Bmpr2, receptor protein serine/threonine kinase in Rattus norvegicus

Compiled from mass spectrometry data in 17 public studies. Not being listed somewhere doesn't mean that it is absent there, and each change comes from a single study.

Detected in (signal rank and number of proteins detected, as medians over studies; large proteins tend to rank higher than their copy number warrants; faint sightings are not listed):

- bone marrow mesenchymal stromal cells: no. 3000 of 7300 (1 study)
- hippocampus: no. 3200 of 8000 (3 studies, 1900 to 3800)
- frontal cortex: no. 2800 of 5800 (2 studies, 2300 to 3300)
- lung: no. 3500 of 7600 (2 studies, 3300 to 3700)
- medial amygdala: no. 2700 of 4500 (1 study)
- glomerulus: no. 3400 of 6200 (1 study)
- cortical neurons: no. 3100 of 4700 (1 study)
- heart: no. 4500 of 6500 (2 studies, 4400 to 4500)
- kidney: no. 4900 of 7600 (2 studies, 4700 to 5000)
- neurointermediate lobe of pituitary: no. 5300 of 7800 (1 study)

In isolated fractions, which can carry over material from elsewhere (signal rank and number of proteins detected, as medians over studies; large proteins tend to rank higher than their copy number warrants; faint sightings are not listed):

- cortical neurons, cell surface: no. 140 of 830 (1 study)
- frontal cortex, synaptosomes: no. 1800 of 6700 (1 study)
- L6 myoblasts, membranes: no. 1800 of 6200 (1 study)

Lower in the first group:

- 7-day myotubes vs undifferentiated myoblasts — membrane-enriched fraction of rat L6 myoblast cell line differentiated into myotubes — 1.3× (n=3)